# Phosphorylation sites in human PANC-1 pancreatic carcinoma cells infected with IL-2-armed oncolytic vaccinia virus vvDD-IL2 versus mock (1 to 255 of 7148)

PANC-1 is a human pancreatic ductal adenocarcinoma cell line. vvDD is a tumour-targeting oncolytic vaccinia virus with its thymidine kinase and viral growth factor genes deleted, so it replicates preferentially in cancer cells. vvDD-IL2 additionally carries the gene for the immune-stimulating cytokine interleukin-2. Cells were infected at a low multiplicity (0.1 MOI) or mock-infected for 24 h, then phosphopeptides were enriched on Fe(III)-NTA and quantified with tandem mass tags.

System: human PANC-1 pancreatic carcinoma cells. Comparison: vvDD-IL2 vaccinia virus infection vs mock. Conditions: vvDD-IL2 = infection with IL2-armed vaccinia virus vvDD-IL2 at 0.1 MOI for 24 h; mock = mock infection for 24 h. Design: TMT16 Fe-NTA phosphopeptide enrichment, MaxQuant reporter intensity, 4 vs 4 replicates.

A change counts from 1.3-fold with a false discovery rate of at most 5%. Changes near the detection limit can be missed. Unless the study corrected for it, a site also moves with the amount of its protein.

Of 24248 phosphorylation sites tested, 3671 were higher and 3477 lower in “vvDD-IL2” than in “mock”.

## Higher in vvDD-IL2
Gene	Residue	Accession	Protein	Organism	Fold change	Consistent replicates
OPG110	T15	P07242	Late transcription elongation factor OPG110	Vaccinia virus	58-fold	4/4
VACWR026	S198	P17371	Kelch repeat protein C2	Vaccinia virus	46-fold	4/4
OPG138	S82	Q80HV7	25 kDa core protein OPG138	Vaccinia virus	31-fold	4/4
OPG065	S93	P21605	RNA-binding protein OPG065	Vaccinia virus	26-fold	4/4
RANGAP1	S3	P46060	Ran GTPase-activating protein 1	Homo sapiens	21-fold	4/4
TTC1	S43	Q99614	Tetratricopeptide repeat protein 1	Homo sapiens	20-fold	4/4
OPG077	S61	P16714	Telomere-binding protein OPG077	Vaccinia virus	18-fold	4/4
OPG113	S535	P04298	mRNA-capping enzyme catalytic subunit	Vaccinia virus	17-fold	4/4
OPG079	S260	P12923	Protein OPG079	Vaccinia virus	17-fold	4/4
OPG135	T82	Q85320	Virion membrane protein OPG135	Vaccinia virus	17-fold	4/4
OPG138	S77	Q80HV7	25 kDa core protein OPG138	Vaccinia virus	15-fold	4/4
OPG083	S134	P12926	Core protease OPG083	Vaccinia virus	15-fold	4/4
OPG136	S850	P16715	Major core protein OPG136 precursor	Vaccinia virus	14-fold	4/4
CYP1B1	S308	Q16678	Cytochrome P450 1B1	Homo sapiens	14-fold	4/4
EIF4B	S544	P23588	Eukaryotic translation initiation factor 4B	Homo sapiens	12-fold	4/4
OPG164	S55	P68619	Protein OPG164	Vaccinia virus	12-fold	4/4
OPG138	S79	Q80HV7	25 kDa core protein OPG138	Vaccinia virus	12-fold	4/4
DHX29	S510	Q7Z478	ATP-dependent RNA helicase DHX29	Homo sapiens	12-fold	4/4
VACWR026	T203	P17371	Kelch repeat protein C2	Vaccinia virus	12-fold	4/4
YY1	S159	P25490	Transcriptional repressor protein YY1	Homo sapiens	11-fold	4/4
EIF4B	S507	P23588	Eukaryotic translation initiation factor 4B	Homo sapiens	11-fold	4/4
OPG104	S56	P07618	Protein OPG104	Vaccinia virus	11-fold	4/4
CDV3	S41	Q9UKY7	Protein CDV3 homolog	Homo sapiens	11-fold	4/4
OPG135	S86	Q85320	Virion membrane protein OPG135	Vaccinia virus	10-fold	4/4
OPG138	S87	Q80HV7	25 kDa core protein OPG138	Vaccinia virus	10-fold	4/4
IGF2BP1	S569	Q9NZI8	Insulin-like growth factor 2 mRNA-binding protein 1	Homo sapiens	10-fold	4/4
IGF2BP2	S598	Q9Y6M1	Insulin-like growth factor 2 mRNA-binding protein 2	Homo sapiens	9.8-fold	4/4
OPG062	S64	P07396	Phosphoprotein OPG062	Vaccinia virus	9.8-fold	4/4
EIF4B	S570	P23588	Eukaryotic translation initiation factor 4B	Homo sapiens	9.8-fold	4/4
VACWR173	S18	P26673	Protein A47	Vaccinia virus	9.7-fold	4/4
TOP2B	S1320	Q02880	DNA topoisomerase 2-beta	Homo sapiens	9.7-fold	4/4
EIF4B	S518	P23588	Eukaryotic translation initiation factor 4B	Homo sapiens	9.6-fold	4/4
VACWR178	Y28	Q01220	Protein A52	Vaccinia virus	9.3-fold	4/4
TOP2A	S1425	P11388	DNA topoisomerase 2-alpha	Homo sapiens	9.3-fold	4/4
OPG110	T6	P07242	Late transcription elongation factor OPG110	Vaccinia virus	9.1-fold	4/4
KATNBL1	S30	Q9H079	KATNB1-like protein 1	Homo sapiens	9-fold	4/4
CDV3	S65	Q9UKY7	Protein CDV3 homolog	Homo sapiens	9-fold	4/4
RFC1	S576	P35251	Replication factor C subunit 1	Homo sapiens	8.8-fold	4/4
OPG066	S211	P21603	DNA-directed RNA polymerase 30 kDa polypeptide	Vaccinia virus	8.8-fold	4/4
OPG151	S1112	Q76ZP7	DNA-directed RNA polymerase 133 kDa polypeptide	Vaccinia virus	8.7-fold	4/4
COPA	S402	P53621	Coatomer subunit alpha	Homo sapiens	8.6-fold	4/4
PRRC2C	S1624	Q9Y520	Protein PRRC2C	Homo sapiens	8.5-fold	4/4
OPG137	T169	Q80HV8	Protein OPG137	Vaccinia virus	8.4-fold	4/4
LSG1	S344	Q9H089	Large subunit GTPase 1 homolog	Homo sapiens	8.4-fold	4/4
TOP2B	S45	Q02880	DNA topoisomerase 2-beta	Homo sapiens	8.3-fold	4/4
OPG110	T56	P07242	Late transcription elongation factor OPG110	Vaccinia virus	8.2-fold	4/4
OPG110	S27	P07242	Late transcription elongation factor OPG110	Vaccinia virus	8-fold	4/4
OPG110	S191	P07242	Late transcription elongation factor OPG110	Vaccinia virus	8-fold	4/4
G3BP2	S245	Q9UN86	Ras GTPase-activating protein-binding protein 2	Homo sapiens	7.9-fold	4/4
SYNCRIP	S116	O60506	Heterogeneous nuclear ribonucleoprotein Q	Homo sapiens	7.8-fold	4/4
MOV10	S815	Q9HCE1	Helicase MOV-10	Homo sapiens	7.8-fold	4/4
SRP68	S27	Q9UHB9	Signal recognition particle subunit SRP68	Homo sapiens	7.7-fold	4/4
OPG164	S48	P68619	Protein OPG164	Vaccinia virus	7.7-fold	4/4
ACTN1	S6	P12814	Alpha-actinin-1	Homo sapiens	7.6-fold	4/4
OPG138	S84	Q80HV7	25 kDa core protein OPG138	Vaccinia virus	7.6-fold	4/4
OPG062	S61	P07396	Phosphoprotein OPG062	Vaccinia virus	7.5-fold	4/4
OPG055	S21	Q80HX7	Protein OPG055	Vaccinia virus	7.5-fold	4/4
EPB41	S505	P11171	Protein 4.1	Homo sapiens	7.4-fold	4/4
OPG110	S174	P07242	Late transcription elongation factor OPG110	Vaccinia virus	7.4-fold	4/4
OPG110	S183	P07242	Late transcription elongation factor OPG110	Vaccinia virus	7.4-fold	4/4
OPG151	S795	Q76ZP7	DNA-directed RNA polymerase 133 kDa polypeptide	Vaccinia virus	7.4-fold	4/4
OPG105	S1275	P07392	DNA-directed RNA polymerase 147 kDa polypeptide	Vaccinia virus	7.3-fold	4/4
CAST	S373	P20810	Calpastatin	Homo sapiens	7.3-fold	4/4
H3BNC9	T569	H3BNC9	Cytoplasmic polyadenylation element-binding protein 1	Homo sapiens	7.2-fold	4/4
RRBP1	S209	Q9P2E9	Ribosome-binding protein 1	Homo sapiens	7.2-fold	4/4
OPG065	S100	P21605	RNA-binding protein OPG065	Vaccinia virus	7.2-fold	4/4
VACWR148	T724	P24759	A-type inclusion protein A25	Vaccinia virus	7.1-fold	4/4
OPG110	T173	P07242	Late transcription elongation factor OPG110	Vaccinia virus	7.1-fold	4/4
OPG098	S43	P03295	Core protein VP8	Vaccinia virus	7.1-fold	4/4
YY1	S166	P25490	Transcriptional repressor protein YY1	Homo sapiens	6.9-fold	4/4
OPG139	S61	Q76ZQ4	Virion membrane protein OPG139	Vaccinia virus	6.9-fold	4/4
ZNF346	S122	Q9UL40	Zinc finger protein 346	Homo sapiens	6.9-fold	4/4
YTHDF1	S376	Q9BYJ9	YTH domain-containing family protein 1	Homo sapiens	6.8-fold	4/4
ASPH	S27	Q12797	Aspartyl/asparaginyl beta-hydroxylase	Homo sapiens	6.8-fold	4/4
TOP2B	S37	Q02880	DNA topoisomerase 2-beta	Homo sapiens	6.8-fold	4/4
LIMA1	S514	Q9UHB6	LIM domain and actin-binding protein 1	Homo sapiens	6.8-fold	4/4
OPG137	S172	Q80HV8	Protein OPG137	Vaccinia virus	6.8-fold	4/4
OPG149	S13	Q80HV3	Resolvase OPG149	Vaccinia virus	6.7-fold	4/4
VACWR173	S15	P26673	Protein A47	Vaccinia virus	6.6-fold	4/4
PRRC2C	S975	Q9Y520	Protein PRRC2C	Homo sapiens	6.6-fold	4/4
OPG083	S144	P12926	Core protease OPG083	Vaccinia virus	6.6-fold	4/4
OPG110	S130	P07242	Late transcription elongation factor OPG110	Vaccinia virus	6.6-fold	4/4
KTN1	S924	Q86UP2	Kinectin	Homo sapiens	6.5-fold	4/4
OPG108	S258	P07240	Envelope protein OPG108	Vaccinia virus	6.5-fold	4/4
OPG062	S53	P07396	Phosphoprotein OPG062	Vaccinia virus	6.4-fold	4/4
CCT3	S534	P49368	T-complex protein 1 subunit gamma	Homo sapiens	6.4-fold	4/4
OPG137	S167	Q80HV8	Protein OPG137	Vaccinia virus	6.4-fold	4/4
C5orf24	S71	Q7Z6I8	UPF0461 protein C5orf24	Homo sapiens	6.3-fold	4/4
OPG137	S134	Q80HV8	Protein OPG137	Vaccinia virus	6.3-fold	4/4
MFF	S263	Q9GZY8	Mitochondrial fission factor	Homo sapiens	6.3-fold	4/4
RACK1	S278	P63244	Small ribosomal subunit protein RACK1	Homo sapiens	6.2-fold	4/4
VACWR148	S725	P24759	A-type inclusion protein A25	Vaccinia virus	6.2-fold	4/4
OPG074	T415	Q80HX1	Protein OPG074	Vaccinia virus	6.2-fold	4/4
TNRC6B	S472	Q9UPQ9	Trinucleotide repeat-containing gene 6B protein	Homo sapiens	6.2-fold	4/4
OPG051	T74	P24359	Protein OPG051	Vaccinia virus	6.1-fold	4/4
OPG139	S60	Q76ZQ4	Virion membrane protein OPG139	Vaccinia virus	6.1-fold	4/4
OPG102	S318	P07617	Cap-specific mRNA (nucleoside-2'-O-)-methyltransferase	Vaccinia virus	6.1-fold	4/4
VACWR025	S249	P68638	Complement control protein C3	Vaccinia virus	6.1-fold	4/4
OPG062	S40	P07396	Phosphoprotein OPG062	Vaccinia virus	6.1-fold	4/4
LIMA1	S513	Q9UHB6	LIM domain and actin-binding protein 1	Homo sapiens	6.1-fold	4/4
OPG105	S1274	P07392	DNA-directed RNA polymerase 147 kDa polypeptide	Vaccinia virus	6-fold	4/4
FMR1	S600	Q06787	Fragile X messenger ribonucleoprotein 1	Homo sapiens	6-fold	4/4
GKAP1	S180	Q5VSY0	G kinase-anchoring protein 1	Homo sapiens	6-fold	4/4
TOP2B	T39	Q02880	DNA topoisomerase 2-beta	Homo sapiens	6-fold	4/4
VACWR085	S229	P68716	Assembly protein G7	Vaccinia virus	5.9-fold	4/4
YY1	S165	P25490	Transcriptional repressor protein YY1	Homo sapiens	5.8-fold	4/4
EPRS1	S999	P07814	Bifunctional glutamate/proline--tRNA ligase	Homo sapiens	5.8-fold	4/4
ZCCHC3	T3	Q9NUD5	Zinc finger CCHC domain-containing protein 3	Homo sapiens	5.8-fold	4/4
OPG138	S172	Q80HV7	25 kDa core protein OPG138	Vaccinia virus	5.8-fold	4/4
UGP2	S13	Q16851	UTP--glucose-1-phosphate uridylyltransferase	Homo sapiens	5.8-fold	4/4
TTF2	S244	Q9UNY4	Transcription termination factor 2	Homo sapiens	5.7-fold	4/4
MED13	S953	Q9UHV7	Mediator of RNA polymerase II transcription subunit 13	Homo sapiens	5.7-fold	4/4
OPG110	S13	P07242	Late transcription elongation factor OPG110	Vaccinia virus	5.7-fold	4/4
CNOT11	S509	Q9UKZ1	CCR4-NOT transcription complex subunit 11	Homo sapiens	5.7-fold	4/4
TTC1	S41	Q99614	Tetratricopeptide repeat protein 1	Homo sapiens	5.7-fold	4/4
RRBP1	S1402	Q9P2E9	Ribosome-binding protein 1	Homo sapiens	5.6-fold	4/4
SRP68	S45	Q9UHB9	Signal recognition particle subunit SRP68	Homo sapiens	5.6-fold	4/4
OPG110	S133	P07242	Late transcription elongation factor OPG110	Vaccinia virus	5.6-fold	4/4
OPG135	S88	Q85320	Virion membrane protein OPG135	Vaccinia virus	5.5-fold	4/4
MTDH	S272	Q86UE4	Protein LYRIC	Homo sapiens	5.5-fold	4/4
RANBP2	S1328	P49792	E3 SUMO-protein ligase RanBP2	Homo sapiens	5.5-fold	4/4
OPG110	S169	P07242	Late transcription elongation factor OPG110	Vaccinia virus	5.4-fold	4/4
OPG144	S32	P68593	Virion membrane protein OPG144 precursor	Vaccinia virus	5.4-fold	4/4
TOP2A	S1365	P11388	DNA topoisomerase 2-alpha	Homo sapiens	5.4-fold	4/4
OPG112	T120	P08586	Late protein OPG112	Vaccinia virus	5.4-fold	4/4
EIF4B	S434	P23588	Eukaryotic translation initiation factor 4B	Homo sapiens	5.3-fold	4/4
VMA12	S47	Q8N511	Vacuolar ATPase assembly protein VMA12	Homo sapiens	5.3-fold	4/4
NUFIP2	S607	Q7Z417	FMR1-interacting protein NUFIP2	Homo sapiens	5.3-fold	4/4

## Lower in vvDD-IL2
Gene	Residue	Protein id	Description	Fold change	Consistent replicates
HSP90AB1	S452	P08238	Heat shock protein HSP 90-beta	4.7-fold	4/4
CDK16	S153	Q00536	Cyclin-dependent kinase 16	4.4-fold	4/4
SMCHD1	T1962	A6NHR9	Structural maintenance of chromosomes flexible hinge domain-containing protein 1	4.3-fold	4/4
MYBBP1A	T1244	Q9BQG0	Myb-binding protein 1A	4.1-fold	4/4
CLIP1	S348	P30622	CAP-Gly domain-containing linker protein 1	4.1-fold	4/4
CDC25B	S160	P30305	M-phase inducer phosphatase 2	3.9-fold	4/4
LPIN2	S106	Q92539	Phosphatidate phosphatase LPIN2	3.8-fold	4/4
C1orf226	S198	A1L170	Uncharacterized protein C1orf226	3.7-fold	4/4
TACC3	S558	Q9Y6A5	Transforming acidic coiled-coil-containing protein 3	3.6-fold	4/4
ACTG1	T66	P63261	Actin, cytoplasmic 2	3.6-fold	4/4
PSMC4	S355	P43686	26S proteasome regulatory subunit 6B	3.5-fold	4/4
DENND4C	S989	Q5VZ89	DENN domain-containing protein 4C	3.5-fold	4/4
RIF1	T2242	Q5UIP0	Telomere-associated protein RIF1	3.5-fold	4/4
ATAD2	S1235	Q6PL18	ATPase family AAA domain-containing protein 2	3.4-fold	4/4
MYBL2	T505	P10244	Myb-related protein B	3.3-fold	4/4
PAF1	S414	Q8N7H5	RNA polymerase II-associated factor 1 homolog	3.3-fold	4/4
EEF2	T54	P13639	Elongation factor 2	3.3-fold	4/4
ZNF787	T89	Q6DD87	Zinc finger protein 787	3.3-fold	4/4
H1-3	T147	P16402	Histone H1.3	3.3-fold	4/4
PAF1	S418	Q8N7H5	RNA polymerase II-associated factor 1 homolog	3.2-fold	4/4
RIF1	S2243	Q5UIP0	Telomere-associated protein RIF1	3.2-fold	4/4
H1-2	T167	P16403	Histone H1.2	3.2-fold	4/4
CPSF7	T203	Q8N684	Cleavage and polyadenylation specificity factor subunit 7	3.2-fold	4/4
KMT2D	T1803	O14686	Histone-lysine N-methyltransferase 2D	3.2-fold	4/4
CAP1	S34	Q01518	Adenylyl cyclase-associated protein 1	3.2-fold	4/4
PAF1	S440	Q8N7H5	RNA polymerase II-associated factor 1 homolog	3.2-fold	4/4
NOSIP	T168	Q9Y314	Nitric oxide synthase-interacting protein	3.2-fold	4/4
SCRIB	S1378	A0A0G2JPP5	Protein scribble homolog	3.2-fold	4/4
PLK1	T210	P53350	Serine/threonine-protein kinase PLK1	3.1-fold	4/4
SAFB2	S194	Q14151	Scaffold attachment factor B2	3.1-fold	4/4
SH3BP4	S615	Q9P0V3	SH3 domain-binding protein 4	3.1-fold	4/4
SVIL	T852	O95425	Supervillin	3.1-fold	4/4
EPN1	T470	Q9Y6I3	Epsin-1	3.1-fold	4/4
CBX6	S246	O95503	Chromobox protein homolog 6	3-fold	4/4
CDCA2	S756	Q69YH5	Cell division cycle-associated protein 2	3-fold	4/4
KIF4A	S961	O95239	Chromosome-associated kinesin KIF4A	3-fold	4/4
NCAPD3	S1372	P42695	Condensin-2 complex subunit D3	3-fold	4/4
PAF1	S416	Q8N7H5	RNA polymerase II-associated factor 1 homolog	3-fold	4/4
BHLHE40	S207	O14503	Class E basic helix-loop-helix protein 40	2.9-fold	4/4
ARHGDIA	S47	P52565	Rho GDP-dissociation inhibitor 1	2.9-fold	4/4
DDX3Y	S592	O15523	ATP-dependent RNA helicase DDX3Y	2.9-fold	4/4
SOX13	S386	Q9UN79	Transcription factor SOX-13	2.9-fold	4/4
PDS5A	T1208	Q29RF7	Sister chromatid cohesion protein PDS5 homolog A	2.9-fold	4/4
TNRC18	S263	O15417	Trinucleotide repeat-containing gene 18 protein	2.9-fold	4/4
NOLC1	T188	Q14978	Nucleolar and coiled-body phosphoprotein 1	2.9-fold	4/4
H1-5	T138	P16401	Histone H1.5	2.9-fold	4/4
TNRC18	S1136	O15417	Trinucleotide repeat-containing gene 18 protein	2.9-fold	4/4
CCDC88A	S1702	Q3V6T2	Girdin	2.8-fold	4/4
ATAD5	S44	Q96QE3	ATPase family AAA domain-containing protein 5	2.8-fold	4/4
RGL2	S13	O15211	Ral guanine nucleotide dissociation stimulator-like 2	2.8-fold	4/4
COIL	T303	P38432	Coilin	2.8-fold	4/4
EPHA2	S892	P29317	Ephrin type-A receptor 2	2.8-fold	4/4
MTA1	T564	Q13330	Metastasis-associated protein MTA1	2.8-fold	4/4
PKN2	T816	Q16513	Serine/threonine-protein kinase N2	2.8-fold	4/4
RACGAP1	T580	Q9H0H5	Rac GTPase-activating protein 1	2.8-fold	4/4
DHX38	S1194	Q92620	Pre-mRNA-splicing factor ATP-dependent RNA helicase PRP16	2.8-fold	4/4
TLE3	T312	Q04726	Transducin-like enhancer protein 3	2.8-fold	4/4
CDCA8	T106	Q53HL2	Borealin	2.8-fold	4/4
MYO1C	S536	O00159	Unconventional myosin-Ic	2.7-fold	4/4
CTCF	T289	P49711	Transcriptional repressor CTCF	2.7-fold	4/4
SOX13	S335	Q9UN79	Transcription factor SOX-13	2.7-fold	4/4
CLIP1	T287	P30622	CAP-Gly domain-containing linker protein 1	2.7-fold	4/4
SCRIB	S875	A0A0G2JPP5	Protein scribble homolog	2.7-fold	4/4
AHNAK	S1452	Q09666	Neuroblast differentiation-associated protein AHNAK	2.7-fold	4/4
AHNAK	S5749	Q09666	Neuroblast differentiation-associated protein AHNAK	2.7-fold	4/4
PPRC1	S1076	Q5VV67	Peroxisome proliferator-activated receptor gamma coactivator-related protein 1	2.7-fold	4/4
MACF1	S317	A0A0A6YYJ5	Uncharacterized protein KIAA0754	2.7-fold	4/4
PRRC2A	T782	P48634	Protein PRRC2A	2.7-fold	4/4
MYBL2	T487	P10244	Myb-related protein B	2.7-fold	4/4
HELLS	S503	Q9NRZ9	Lymphoid-specific helicase	2.7-fold	4/4
MAPK6	S189	Q16659	Mitogen-activated protein kinase 6	2.7-fold	4/4
ZC3H18	S685	Q86VM9	Zinc finger CCCH domain-containing protein 18	2.7-fold	4/4
NOLC1	T597	Q14978	Nucleolar and coiled-body phosphoprotein 1	2.7-fold	4/4
NCOR1	T1522	O75376	Nuclear receptor corepressor 1	2.7-fold	4/4
NACC1	S188	Q96RE7	Nucleus accumbens-associated protein 1	2.7-fold	4/4
TICRR	T969	Q7Z2Z1	Treslin	2.6-fold	4/4
EXOC1	S501	Q9NV70	Exocyst complex component 1	2.6-fold	4/4
AHNAK	S1580	Q09666	Neuroblast differentiation-associated protein AHNAK	2.6-fold	4/4
EGFR	S1166	P00533	Epidermal growth factor receptor	2.6-fold	4/4
ITPRID2	S713	P28290	Protein ITPRID2	2.6-fold	4/4
MIS18BP1	T653	Q6P0N0	Mis18-binding protein 1	2.6-fold	4/4
EEF1A1	T452	P68104	Elongation factor 1-alpha 1	2.6-fold	4/4
FOXM1	S610	Q08050	Forkhead box protein M1	2.6-fold	4/4
KLF10	S140	Q13118	Krueppel-like factor 10	2.6-fold	4/4
SP2	S78	Q02086	Transcription factor Sp2	2.6-fold	4/4
RNMT	T77	O43148	mRNA cap guanine-N(7) methyltransferase	2.6-fold	4/4
MAP1B	T2305	P46821	Microtubule-associated protein 1B	2.6-fold	4/4
PRKCD	T507	Q05655	Protein kinase C delta type	2.6-fold	4/4
GPSM2	T418	P81274	G-protein-signaling modulator 2	2.6-fold	4/4
E2F7	T61	Q96AV8	Transcription factor E2F7	2.6-fold	4/4
WAC	T482	Q9BTA9	WW domain-containing adapter protein with coiled-coil	2.6-fold	4/4
TNS3	S941	Q68CZ2	Tensin-3	2.6-fold	4/4
ZXDC	T172	Q2QGD7	Zinc finger protein ZXDC	2.6-fold	4/4
PPHLN1	S172	Q8NEY8	Periphilin-1	2.6-fold	4/4
MTBP	S639	Q96DY7	Mdm2-binding protein	2.6-fold	4/4
PHLDA2	S42	Q53GA4	Pleckstrin homology-like domain family A member 2	2.6-fold	4/4
HMMR	S65	O75330	Hyaluronan mediated motility receptor	2.6-fold	4/4
TRIP12	S424	Q14669	E3 ubiquitin-protein ligase TRIP12	2.6-fold	4/4
TRIP11	S486	Q15643	Thyroid receptor-interacting protein 11	2.6-fold	4/4
PAF1	S434	Q8N7H5	RNA polymerase II-associated factor 1 homolog	2.5-fold	4/4
DTL	S490	Q9NZJ0	Denticleless protein homolog	2.5-fold	4/4
PAICS	S27	P22234	Bifunctional phosphoribosylaminoimidazole carboxylase/phosphoribosylaminoimidazole succinocarboxamide synthetase	2.5-fold	4/4
PDS5A	S1206	Q29RF7	Sister chromatid cohesion protein PDS5 homolog A	2.5-fold	4/4
AHNAK2	T5715	Q8IVF2	Protein AHNAK2	2.5-fold	4/4
BHLHE40	S206	O14503	Class E basic helix-loop-helix protein 40	2.5-fold	4/4
MCM4	S120	P33991	DNA replication licensing factor MCM4	2.5-fold	4/4
PRCC	T215	Q92733	Proline-rich protein PRCC	2.5-fold	4/4
CDK1	T161	P06493	Cyclin-dependent kinase 1	2.5-fold	4/4
CASZ1	S1410	Q86V15	Zinc finger protein castor homolog 1	2.5-fold	4/4
PDS5B	T1121	Q9NTI5	Sister chromatid cohesion protein PDS5 homolog B	2.5-fold	4/4
ORC1	S311	Q13415	Origin recognition complex subunit 1	2.5-fold	4/4
RALBP1	S463	Q15311	RalA-binding protein 1	2.5-fold	4/4
FANCI	S407	Q9NVI1	Fanconi anemia group I protein	2.5-fold	4/4
GIGYF2	S139	Q6Y7W6	GRB10-interacting GYF protein 2	2.5-fold	4/4
CTPS1	S573	P17812	CTP synthase 1	2.5-fold	4/4
RIF1	S2176	Q5UIP0	Telomere-associated protein RIF1	2.5-fold	4/4
KIF20A	S825	O95235	Kinesin-like protein KIF20A	2.5-fold	4/4
RB1	S795	P06400	Retinoblastoma-associated protein	2.5-fold	4/4
AHNAK2	S1997	Q8IVF2	Protein AHNAK2	2.5-fold	4/4
SKI	S383	P12755	Ski oncogene	2.5-fold	4/4
TRIP12	S278	Q14669	E3 ubiquitin-protein ligase TRIP12	2.5-fold	4/4
TICRR	S1078	Q7Z2Z1	Treslin	2.5-fold	4/4
VRK3	S136	Q8IV63	Inactive serine/threonine-protein kinase VRK3	2.5-fold	4/4
EFNB1	S283	P98172	Ephrin-B1	2.5-fold	4/4
MRPS24	S31	Q96EL2	Small ribosomal subunit protein uS3m	2.5-fold	4/4
KIF20B	S1690 and/or S1691	Q96Q89	Kinesin-like protein KIF20B	2.5-fold	4/4
GRAMD1A	S49	Q96CP6	GRAM domain-containing protein 1A	2.5-fold	4/4

Many of the strongest increases are on vaccinia proteins, such as the 25 kDa core protein OPG138, major core protein OPG136, virion membrane protein OPG135 and the viral mRNA-capping enzyme. These proteins are made only in infected cells, so their fold values mainly show that the virus is present. Among host sites, mitotic phosphorylations fall, including the PLK1 activation-loop T210, CDC25B S160, TACC3 S558 and linker histone H1 sites. The unarmed parental virus and an IL-15-armed version cause nearly the same changes, so most of this pattern reflects vaccinia infection itself rather than IL-2.